Source proteins of the endogenous peptide pool in wild-type Burkholderia cenocepacia K56-2 cells

Naturally occurring peptides were extracted from whole-cell pellets of wild-type Burkholderia cenocepacia K56-2, a cystic fibrosis isolate, grown in LB medium. Larger proteins were removed by acid precipitation, and the remaining peptides were identified without assuming any protease cleavage rule. Each entry is the protein these peptides were matched to, so the ranking reflects how much of each protein turns up as fragments, not how much of the intact protein the cell holds.

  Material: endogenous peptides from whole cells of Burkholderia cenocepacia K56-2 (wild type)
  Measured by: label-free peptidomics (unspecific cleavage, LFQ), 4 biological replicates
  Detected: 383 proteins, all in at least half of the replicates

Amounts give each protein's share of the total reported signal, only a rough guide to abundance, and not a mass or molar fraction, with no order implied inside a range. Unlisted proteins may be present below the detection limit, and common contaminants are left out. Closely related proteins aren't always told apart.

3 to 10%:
  BCAL1092 ABC transporter extracellular solute-binding protein [B4ED28]
  BCAL1610 Periplasmic cystine-binding protein [B4E8A5]
  BCAL1657 Ribose transport system, substrate-binding protein [B4E8T0]
  BCAL2956 Exported protein [B4EB46]
  BCAM2251 Amino acid solute binding component of ABC transporter [B4EGW5]
  gltI Periplasmic glutamate/aspartate-binding protein [B4EEU6]
  zmpA Neutral metalloproteinase [B4ENF7]

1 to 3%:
  BCAL0043 Extracellular ligand-binding protein [B4EF03]
  BCAL0051 Periplasmic solute-binding protein [B4EF00]
  BCAL0151 Extracellular ligand binding protein [B4EE76]
  BCAL0340 Lipoprotein [B4E6R2]
  BCAL1411 Exported protein [B4E6X6]
  BCAL1961 Exported protein [B4EBI9]
  BCAL2013 Alkyl hydroperoxide reductase C [B4EC20]
  BCAL3311 Exported protein [B4EE32]
  BCAM2159 Exported protein [B4EFV6]
  BCAS0060 Extracellular amino acid-binding protein [B4EPH7]
  BCAS0725 Cytochrome c biogenesis protein [B4EPB3]
  malE Probable sugar-binding periplasmic protein [B4EBS5]
  pstS Phosphate-binding protein PstS [B4E5F7]

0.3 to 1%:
  aidA Nematocidal protein AidA [B4EQ59]
  argT Periplasmic lysine-arginine-ornithine-binding protein [B4EKA4]
  BCAL0282 sn-glycerol-3-phosphate-binding periplasmic protein UgpB [B4E605]
  BCAL0334 Periplasmic solute-binding protein [B4E6Q6]
  BCAL0738 C-terminal processing protease-3 [B4EA63]
  BCAL0749 Cytochrome c oxidase subunit 2 [B4EA74]
  BCAL0765 Exported protein [B4EA90]
  BCAL0935 Periplasmic cytochrome c protein [B4EBW5]
  BCAL1033 Exported protein [B4ECJ5]
  BCAL1065 Periplasmic solute-binding protein [B4ED01]
  BCAL1258 Exported transglycosylase protein [B4EEJ5]
  BCAL1496 Exported protein [B4E7K0]
  BCAL1548 Sugar ABC transport system, lipoprotein [B4E844]
  BCAL1882 Membrane protein [B4EAW7]
  BCAL1917 Exported protein [B4EB03]
  BCAL1954 Exported protein [B4EBI2]
  BCAL1956 Lipoprotein [B4EBI4]
  BCAL1993 Periplasmic chaperone PpiD [B4EBM0]
  BCAL2301 Exported protein [B4EEP0]
  BCAL3166 Lipoprotein [B4ECV7]
  BCAL3305 Sec translocon accessory complex subunit YajC [B4EE26]
  BCAL3310 Exported protein [B4EE31]
  BCAM0505 Membrane-attached protein [B4EK07]
  BCAM0508 Periplasmic binding protein [B4EK10]
  BCAM0963 Exported protein [B4EFA8]
  BCAM1293 Glutathione-binding protein GsiB [B4EHT3]
  BCAM1443 Exported protein [B4EIZ8]
  BCAM1726 Exported protein [B4ELA4]
  BCAM2073 Exported protein [B4EFE1]
  BCAM2215 Copper resistance protein C [B4EGE7]
  BCAM2216 Exported protein [B4EGE8]
  BCAM2755 Exported protein [B4ELF4]
  BCAM2827 Exported protein [B4EM05]
  BCAS0219 Exported protein [B4EPY5]
  BCAS0724 peptide-methionine (R)-S-oxide reductase [B4EPB2]
  dppA Periplasmic dipeptide transport protein [B4E8I7]
  dsbC Thiol:disulfide interchange protein [B4E6W2]
  groEL Chaperonin GroEL [B4ECT7]
  hisJ Periplasmic histidine-binding protein [B4E7U8]
  hupA DNA-binding protein HU-alpha [B4E7A4]
  lon Lon protease [B4EBM1]
  ompA OmpA family protein [B4EB48]
  potF Putrescine-binding periplasmic protein [B4EAC3]
  ppiA Peptidyl-prolyl cis-trans isomerase [B4ED75]
  rplD Large ribosomal subunit protein uL4 [B4E5C1]
  rplL Large ribosomal subunit protein bL12 [B4E5B1]
  scoB Succinyl-CoA:3-ketoacid-coenzyme A transferase subunit B [B4E7H8]
  surA Chaperone SurA [B4EBE6]
  tufA1 Elongation factor Tu [B4E5A5]

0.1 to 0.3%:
  acpP1 Acyl carrier protein [B4EAI3]
  bamA Outer membrane protein assembly factor BamA [B4ECM3]
  bamB Outer membrane protein assembly factor BamB [B4EAW6]
  BCAL0305 Exported protein [B4E628]
  BCAL0353 Membrane protein [B4E6S5]
  BCAL0434 Exported protein [B4E7E2]
  BCAL0675 Extracellular solute-binding protein [B4E9M5]
  BCAL0704 serine-type D-Ala-D-Ala carboxypeptidase [B4E9Q4]
  BCAL0725 Thiol-disulfide oxidoreductase [B4EA51]
  BCAL0763 Lipoprotein [B4EA88]
  BCAL0849 Metallo peptidase, subfamily M48B [B4EAW0]
  BCAL1070 thioredoxin-dependent peroxiredoxin [B4ED06]
  BCAL1431 Ribose ABC transport system, substrate-binding exported protein [B4E6Z7]
  BCAL1493 Exported protein [B4E7J7]
  BCAL1537 Exported protein [B4E833]
  BCAL1849 Exported protein [B4EAE8]
  BCAL1985 peptidylprolyl isomerase [B4EBL2]
  BCAL2166 Lipoprotein [B4ED88]
  BCAL2300 Exported protein [B4EEN9]
  BCAL2413 Exported protein [B4E6D9]
  BCAL2418 Exported protein [B4E6E4]
  BCAL2669 Exported protein [B4E8G2]
  BCAL2732 Cold shock-like protein CspA [B4E905]
  BCAL2777 N-acetylmuramoyl-L-alanine amidase AmiC [B4E9H6]
  BCAL2828 Exported protein [B4EA12]
  BCAL2829 Probable periplasmic serine endoprotease DegP-like [B4EA13]
  BCAL3057 Lipoprotein [B4EBU1]
  BCAL3394 Exported ribonuclease [B4EEY2]
  BCAL3405 L-arabinose-binding periplasmic protein [B4E5T5]
  BCAL3426 Lipoprotein [B4E5V6]
  BCAM0278 Heat shock protein [B4EI89]
  BCAM0843 Lipoprotein [B4EMP5]
  BCAM0942 Exported protein [B4EF87]
  BCAM0953 Extracellular solute-binding protein [B4EF98]
  BCAM1015 Porin [B4EFM3]
  BCAM1451 Exported protein [B4EJ06]
  BCAM1761 Lipoprotein [B4ELS0]
  BCAM1931 Porin [B4EMR4]
  BCAM2381 ABC transport system, exported protein [B4EHZ8]
  BCAM2680 Membrane protein [B4EKU9]
  BCAS0203 ABC transporter protein [B4EPW9]
  BCAS0216 Acyl carrier protein [B4EPY2]
  BCAS0773 Exported protein [B4EPG1]
  bpeA Efflux system transport protein [B4EA06]
  cbbA Fructose-1,6-bisphosphate aldolase [B4EA23]
  cspA Cold shock-like protein CspA [B4EBP0]
  dnaK Chaperone protein DnaK [B4EDZ2]
  dsbA Thiol:disulfide interchange protein [B4E9M7]
  frr Ribosome-recycling factor [B4ECM8]
  ggt1 Glutathione hydrolase proenzyme [B4EMT7]
  ggt2 Glutathione hydrolase proenzyme [B4EHU9]
  groES Co-chaperonin GroES [B4ECT8]
  lolA Outer-membrane lipoprotein carrier protein [B4EBR7]
  rplU Large ribosomal subunit protein bL21 [B4E5X2]
  rplV Large ribosomal subunit protein uL22 [B4E5C5]
  rplW Large ribosomal subunit protein uL23 [B4E5C2]
  rpmD Large ribosomal subunit protein uL30 [B4E5D8]
  rpmG Large ribosomal subunit protein bL33 [B4E8Y8]
  rpsE Small ribosomal subunit protein uS5 [B4E5D7]
  rpsF Small ribosomal subunit protein bS6 [B4EBH3]
  tig Trigger factor [B4EBM4]
  trxA Thioredoxin [B4EAY5]
  zmpB Zinc metalloprotease ZmpB [B4EHF6]

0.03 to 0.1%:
  amrA Multidrug efflux system AmrA protein [B4E8U6]
  atpA ATP synthase subunit alpha [B4EEY7]
  atpD ATP synthase subunit beta [B4EEY9]
  bamD Outer membrane protein assembly factor BamD [B4EAG5]
  BCAL0020 Branched-chain amino acid ABC transporter periplasmic substrate binding protein [B4E577]
  BCAL0137 DUF2844 domain-containing protein [B4EE62]
  BCAL0193 Exported protein [B4EEB8]
  BCAL0266 Cytochrome c4 [B4E5Z0]
  BCAL0326 Serine peptidase, subfamily S1B [B4E649]
  BCAL0343 Type VI secretion system protein TssD [B4E6R5]
  BCAL0351 Type VI secretion system protein TssM [B4E6S3]
  BCAL0542 High-potential iron-sulfur protein [B4E8I5]
  BCAL0555 Transglycosylase [B4E8J8]
  BCAL0605 Exported protein [B4E928]
  BCAL0678 Membrane protein [B4E9M8]
  BCAL0700 Lipoprotein [B4E9Q0]
  BCAL0757 Membrane protein [B4EA82]
  BCAL0804 Membrane protein [B4EAR6]
  BCAL0867 YjgF family protein [B4EBB8]
  BCAL0934 Periplasmic cytochrome c containing protein [B4EBW4]
  BCAL1105 Exported protein [B4ED41]
  BCAL1167 Exported protein [B4EDP8]
  BCAL1453 Fusaric acid resistance transport protein [B4E719]
  BCAL1456 Fusaric acid resistance outer membrane efflux protein [B4E722]
  BCAL1520 Lipoprotein [B4E7M4]
  BCAL1796 Saccharopine dehydrogenase [B4E9X7]
  BCAL1811 Efflux system transport protein [B4EAA9]
  BCAL1833 Exported protein [B4EAD2]
  BCAL2209 Pyruvate dehydrogenase E1 component [B4EDT8]
  BCAL2291 TonB family protein [B4EEN0]
  BCAL2293 Biopolymer transport protein [B4EEN2]
  BCAL2629 Bifunctional protein (Uroporphyrin-III C-methyltransferase and uroporphyrinogen-III synthase transmembrane protein) [B4E8C3]
  BCAL2736 Isocitrate dehydrogenase [NADP] [B4E909]
  BCAL2738 Exported protein [B4E911]
  BCAL2969a Uncharacterized protein [B4EB66]
  BCAL3418 Thioredoxin protein [B4E5U8]
  BCAM0050 Universal stress-related protein [B4EG36]
  BCAM0380 Exported protein [B4EIW8]
  BCAM0724 Exported protein [B4EM26]
  BCAM0906 Dienelactone hydrolase family protein [B4EN24]
  BCAM0988 Exported protein [B4EFJ7]
  BCAM0996 Peptidoglycan-binding membrane protein [B4EFK5]
  BCAM1014 3-demethylubiquinone-9 3-methyltransferase [B4EFM2]
  BCAM1379 ABC transporter substrate-binding protein [B4EIF5]
  BCAM1669 Exported protein [B4EKR8]
  BCAM1743 Periplasmic solute-binding protein [B4ELC1]
  BCAM1827 Exported protein [B4EM90]
  BCAM1927 Exported protein [B4EMR0]
  BCAM2005A Entericidin [B4EN50]
  BCAM2280 Solute-binding component of ABC transporter [B4EGZ6]
  BCAM2289 DUF4148 domain-containing protein [B4EH05]
  BCAS0098 Exported protein [B4EPL5]
  BCAS0124 Putrescine-binding periplasmic protein [B4EPP1]
  BCAS0666 Ankyrin-repeat exported protein [B4EP60]
  bcsB Cyclic di-GMP-binding protein [B4E6A9]
  cpoB Cell division coordinator CpoB [B4EDC2]
  cyoA Ubiquinol oxidase subunit 2 [B4ED67]
  dsbD Thiol:disulfide interchange protein DsbD [B4E5E9]
  EPZ85517.1
  EPZ86278.1
  EPZ90837.1
  EPZ90916.1
  flgD Basal-body rod modification protein FlgD [B4E8K9]
  flgI Flagellar P-ring protein [B4E8L4]
  flhA S-(hydroxymethyl)glutathione dehydrogenase [B4EA01]
  ftsI Peptidoglycan D,D-transpeptidase FtsI [B4EID8]
  gcvH Glycine cleavage system H protein [B4EF27]
  gloA lactoylglutathione lyase [B4EBF0]
  gspD Type II secretion system protein D [B4E7A1]
  hisA 1-(5-phosphoribosyl)-5-[(5-phosphoribosylamino)methylideneamino] imidazole-4-carboxamide isomerase [B4E640]
  katG1 Catalase-peroxidase 1 [B4EE21]
  lptA Lipopolysaccharide export system protein LptA [B4EAS6]
  mdh Malate dehydrogenase [B4EFB0]
  msrP Protein-methionine-sulfoxide reductase catalytic subunit MsrP [B4E5Z3]
  mucB1 Sigma-E factor regulatory protein RseB 1 [B4EAH8]
  mucD1 Probable periplasmic serine endoprotease DegP-like [B4EAH7]
  murG UDP-N-acetylglucosamine--N-acetylmuramyl-(pentapeptide) pyrophosphoryl-undecaprenol N-acetylglucosamine transferase [B4E6J2]
  pal Peptidoglycan-associated lipoprotein [B4EDC1]
  pgk Phosphoglycerate kinase [B4EA25]
  phaP Phasin-like protein [B4EDT5]
  ppiB Peptidyl-prolyl cis-trans isomerase [B4ED76]
  rlpA Endolytic peptidoglycan transglycosylase RlpA [B4EE84]
  rplA Large ribosomal subunit protein uL1 [B4E5A9]
  rplE Large ribosomal subunit protein uL5 [B4E5D2]
  rplI Large ribosomal subunit protein bL9 [B4EBH0]
  rplO Large ribosomal subunit protein uL15 [B4E5D9]
  rplQ Large ribosomal subunit protein bL17 [B4E5E7]
  rplS Large ribosomal subunit protein bL19 [B4EAN3]
  rplX Large ribosomal subunit protein uL24 [B4E5D1]
  rpmA Large ribosomal subunit protein bL27 [B4E5X1]
  rpmB Large ribosomal subunit protein bL28 [B4E8Y7]
  rpsB Small ribosomal subunit protein uS2 [B4ECN1]
  rpsJ Small ribosomal subunit protein uS10 [B4E5B9]
  rpsQ Small ribosomal subunit protein uS17 [B4E5C9]
  rpsT Small ribosomal subunit protein bS20 [B4E9G4]
  rseA1 Sigma-E factor negative regulatory protein 1 [B4EAH9]
  sodB Superoxide dismutase [B4E9F6]
  sucB Dihydrolipoyllysine-residue succinyltransferase component of 2-oxoglutarate dehydrogenase complex [B4E7M0]
  sucC Succinate--CoA ligase [ADP-forming] subunit beta [B4EBY6]
  tolB Tol-Pal system protein TolB [B4EDC0]
  tpx Thiol peroxidase [B4E5V4]
  treA Periplasmic trehalase [B4EFD2]
  tyrB Aminotransferase [B4EEP2]

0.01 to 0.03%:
  aroC Chorismate synthase [B4E7H2]
  atpG ATP synthase gamma chain [B4EEY8]
  BCAL0003 MarR family regulatory protein [B4E559]
  BCAL0341 Type VI secretion system protein TssB [B4E6R3]
  BCAL0349 Outer membrane protein [B4E6S1]
  BCAL0403 peptidoglycan lytic exotransglycosylase [B4E7B4]
  BCAL0599 Aminotransferase [B4E922]
  BCAL0608 Exported protein [B4E931]
  BCAL1034 SCO1/SenC family protein [B4ECJ6]
  BCAL1103 OsmB-like lipoprotein [B4ED39]
  BCAL1444 Exported protein [B4E710]
  BCAL1512 Outer membrane efflux protein [B4E7L6]
  BCAL1528 Flp type pilus assembly protein [B4E824]
  BCAL1533 Lipoprotein [B4E829]
  BCAL1733 Glutathione S-transferase [B4E9D2]
  BCAL1848 Exported protein [B4EAE7]
  BCAL1893 Family M23 peptidase [B4EAX8]
  BCAL1938 Cysteine peptidase, family C40 [B4EB24]
  BCAL1960 Exported protein [B4EBI8]
  BCAL2021 Penicillin-binding protein 1A [B4EC28]
  BCAL2151 Exported protein [B4ED74]
  BCAL2316 Exported protein [B4EEQ4]
  BCAL2428 Cytochrome C-related protein [B4E6F4]
  BCAL2429 Cytochrome C-related protein [B4E6F5]
  BCAL2457 Exported protein [B4E6I3]
  BCAL2808 Periplasmic ABC transporter substrate-binding component [B4E9Z2]
  BCAL2813 Periplasmic solute-binding protein [B4E9Z7]
  BCAL2973 Exported protein [B4EB72]
  BCAL3008 Outer membrane porin protein [B4EBP2]
  BCAL3297 Ferritin DPS-family DNA binding protein [B4EE19]
  BCAM0088 peptidylprolyl isomerase [B4EGL2]
  BCAM0152 Lipoprotein [B4EH52]
  BCAM0504 CsbD-like protein [B4EK06]
  BCAM0844 DUF883 domain-containing protein [B4EMP6]
  BCAM0900 Exported protein [B4EN18]
  BCAM0957 Pepstatin-insensitive carboxyl proteinase [B4EFA2]
  BCAM1012 Histone-like protein [B4EFM0]
  BCAM1487 ABC transporter, substrate-binding protein [B4EJH8]
  BCAM1492 Exported protein [B4EJI3]
  BCAM2468 Aldehyde dehydrogenase family protein [B4EIN4]
  BCAM2509 FucU/RbsD family transport protein [B4EJ62]
  BCAM2639 Membrane protein [B4EKC4]
  BCAS0147 Exported protein [B4EPR4]
  BCAS0220 Permease [B4EPY6]
  BCAS0737 Acetyl-CoA acetyltransferase [B4EPC5]
  BceJ2315_23480 Probable transcriptional regulatory protein BceJ2315_23480 [B4E5R6]
  czcB Cobalt-zinc-cadmium resistance protein [B4ELR3]
  dacB D-alanyl-D-alanine carboxypeptidase/endopeptidase (Penicillin-binding protein) [B4EA16]
  EPZ85845.1
  EPZ86086.1
  flgA Flagellar basal body P-ring formation protein FlgA [B4E8K6]
  flgH Flagellar L-ring protein [B4E8L3]
  gapA Glyceraldehyde-3-phosphate dehydrogenase [B4EEX6]
  gspC Type II secretion system protein [B4E798]
  hctB Histone H1-like protein [B4E5V7]
  hfq RNA-binding protein Hfq [B4EAW4]
  ilvC Ketol-acid reductoisomerase (NADP(+)) [B4E5N5]
  ilvE Branched-chain-amino-acid aminotransferase [B4EA28]
  ldcA Muramoyltetrapeptide carboxypeptidase [B4EC51]
  mdtA Multidrug resistance protein MdtA [B4ED17]
  metK S-adenosylmethionine synthase [B4E800]
  mmsA methylmalonate-semialdehyde dehydrogenase (CoA acylating) [B4EGC6]
  mrcA Penicillin-binding protein 1A [B4E5Z7]
  mrdA Peptidoglycan D,D-transpeptidase MrdA [B4E7X1]
  mreB Cell shape-determining protein MreB [B4E7X4]
  orbB Iron transport-related exported protein [B4E992]
  paaZ Phenylacetic acid degradation oxidoreductase [B4E7B9]
  petA Ubiquinol-cytochrome c reductase iron-sulfur subunit [B4E651]
  petC Cytochrome c1 [B4E6Q2]
  phbA Acetyl-CoA acetyltransferase [B4EAG1]
  phbB Acetoacetyl-CoA reductase [B4EAG0]
  pheC Periplasmic cyclohexadienyl dehydratase [B4EEZ2]
  purC Phosphoribosylaminoimidazole-succinocarboxamide synthase [B4EA22]
  purH Bifunctional purine biosynthesis protein PurH [B4EES4]
  puuC Gamma-glutamyl-gamma-aminobutyraldehyde dehydrogenase [B4E926]
  rplB Large ribosomal subunit protein uL2 [B4E5C3]
  rplF Large ribosomal subunit protein uL6 [B4E5D5]
  rplJ Large ribosomal subunit protein uL10 [B4E5B0]
  rplM Large ribosomal subunit protein uL13 [B4EET6]
  rplP Large ribosomal subunit protein uL16 [B4E5C7]
  rplT Large ribosomal subunit protein bL20 [B4E7I8]
  rpmC Large ribosomal subunit protein uL29 [B4E5C8]
  rpsA 30S ribosomal protein S1 [B4EB40]
  rpsD Small ribosomal subunit protein uS4 [B4E5E5]
  rpsL Small ribosomal subunit protein uS12 [B4E5B5]
  sucD Succinate--CoA ligase [ADP-forming] subunit alpha [B4EBY7]
  tsf Elongation factor Ts [B4ECN0]
  wcbC Capsular polysaccharide biosynthesis/export protein [B4EDG1]
  yidC Membrane protein insertase YidC [B4E7D5]

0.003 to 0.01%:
  aqpZ Aquaporin Z [B4EDJ5]
  BCAL0080 Cytochrome [B4EF33]
  BCAL0339 Type VI secretion system protein TssJ [B4E6R1]
  BCAL0680 DUF1840 domain-containing protein [B4E9N0]
  BCAL0756 SURF1-like protein [B4EA81]
  BCAL0816 Exported protein [B4EAS7]
  BCAL1279 Exported protein [B4E5G6]
  BCAL1288 Family M23 peptidase [B4E5H3]
  BCAL1331 Aldehyde dehydrogenase [B4E652]
  BCAL1396 Membrane protein [B4E6B6]
  BCAL1527 Flp type pilus assembly protein [B4E823]
  BCAL1534 Exported protein [B4E830]
  BCAL1722 Exported chitinase [B4E9C1]
  BCAL1798 Exported protein [B4E9X9]
  BCAL1813 Multidrug efflux system outer membrane protein [B4EAB1]
  BCAL2128 Cysteine peptidase, family C40 [B4ECR9]
  BCAL2177 Lipoprotein [B4ED99]
  BCAL2351 Lipoprotein [B4E5M9]
  BCAL2401 Exported protein [B4E6C7]
  BCAL2473 Lipoprotein [B4E739]
  BCAL2645 OmpA family membrane protein [B4E8D9]
  BCAL2733 Multicopper oxidase [B4E906]
  BCAL2941 Exported transglycosylase [B4EB31]
  BCAL3004 Chorismate mutase [B4EBN8]
  BCAL3038 ABC transporter ATP-binding component [B4EBS2]
  BCAL3191 glutaryl-CoA dehydrogenase (ETF) [B4ECY2]
  BCAM0304 Transporter system transport protein [B4EIB6]
  BCAM0874 Periplasmic solute-binding protein [B4EMZ2]
  BCAM0948 TonB-dependent receptor [B4EF93]
  BCAM1537 Dehydrogenase, zinc-binding subunit [B4EJM7]
  BCAM1735 Oxidoreductase [B4ELB3]
  BCAM1770 ABC transporter, substrate-binding protein [B4ELS9]
  BCAM1933 Cyclase [B4EMR6]
  BCAM2089 Exported protein [B4EFF7]
  BCAM2718 Lipoprotein [B4EKY7]
  BCAS0190 H-NS family DNA-binding protein [B4EPV7]
  BCAS0210 AMP-binding enzyme [B4EPX6]
  BceJ2315_27070 Nucleotide-binding protein BceJ2315_27070 [B4E9G8]
  bcsZ Glucanase [B4E6B0]
  cspD Cold shock-like protein CspA [B4E6U0]
  dapD 2,3,4,5-tetrahydropyridine-2,6-dicarboxylate N-succinyltransferase [B4ECP1]
  emrA Multidrug resistance transport protein [B4E7L5]
  fabV Enoyl-[acyl-carrier-protein] reductase [NADH] [B4EKD5]
  glt1 Glutamate synthase [NADPH] large chain [B4E612]
  gspM Type II secretion system protein M [B4E6P7]
  hflC Protein HflC [B4EAW1]
  mltG Endolytic murein transglycosylase [B4EBJ3]
  nuoD NADH-quinone oxidoreductase subunit D [B4E5L9]
  paaE Phenylacetic acid degradation NADH oxidoreductase PaaE [B4E598]
  pBCA055 Membrane protein [B4EQJ4]
  rpsR Small ribosomal subunit protein bS18 [B4EBH1]
  rpsS Small ribosomal subunit protein uS19 [B4E5C4]
  secD Protein translocase subunit SecD [B4EE27]
  tolR TolR-related protein [B4EDB8]

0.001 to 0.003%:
  adk Adenylate kinase [B4E9G1]
  BCAL3017 Exported protein [B4EBQ1]
  ftsH ATP-dependent zinc metalloprotease FtsH [B4E5F4]
  lptE LPS-assembly lipoprotein LptE [B4EEW0]
  sbp Sulfate-binding protein [B4E968]

The values are each protein's share of the summed peptide signal, not absolute amounts. The peptide pool is dominated by fragments of the secreted metalloprotease ZmpA and of periplasmic substrate-binding proteins of ABC transporters for amino acids, sugars and phosphate, along with many exported proteins and lipoproteins. This points to turnover in the periplasm and cell envelope as a major source of endogenous peptides, while cytoplasmic proteins such as elongation factor Tu and HU contribute far less.